**Sus scrofa TCERG1, Transcription elongation regulator 1 [A0A286ZQH3]**

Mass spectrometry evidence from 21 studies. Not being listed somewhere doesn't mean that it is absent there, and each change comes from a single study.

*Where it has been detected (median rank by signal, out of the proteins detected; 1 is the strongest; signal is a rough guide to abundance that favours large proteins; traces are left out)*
* granulosa cells; #550 of 3700 (2 studies, 350 to 750)
* pancreatic ductal organoids; #1400 of 8300 (1 study)
* endometrium; #1200 of 5100 (1 study)
* peripheral blood mononuclear cells; #880 of 2800 (1 study)
* duodenum; #1100 of 3500 (1 study)
* anterior pituitary cells; #1500 of 6400 (1 study)
* ileum; #1300 of 3300 (1 study)
* pancreas; #1900 of 6500 (2 studies, 1800 to 2000)
* right ventricle; #1700 of 5000 (1 study)
* pituitary gland; #2000 of 6400 (1 study)
* lung; #1600 of 4200 (2 studies, 1300 to 2000)
* distal colon; #1500 of 3200 (1 study)
* stomach fundus; #1300 of 2400 (1 study)
* left ventricle; #1900 of 5000 (1 study)
* left atrium; #2000 of 5200 (1 study)
* right atrium; #2000 of 5200 (1 study)
* airway leukocytes; #1400 of 2400 (1 study)
* IPEC-J2 cells (Sus scrofa with Salmonella enterica); #1300 of 2100 (1 study)
* liver; #2200 of 5600 (1 study)
* breast; #1400 of 2200 (1 study)
* lung upper lobe; #1600 of 2900 (1 study)
* lung lower lobe; #1800 of 3200 (1 study)
* lung; #2200 of 4600 (1 study)
* kidney; #2100 of 3300 (1 study)
* cerebral cortex; #2500 of 4600 (1 study)
* proximal colon; #2300 of 3500 (1 study)
* longissimus dorsi muscle; #2900 of 5100 (1 study)

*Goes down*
* 6 months vs 0 months old, large-body Lijiang pigs — longissimus dorsi muscle of large-body Lijiang pigs — 1.6x (n=3)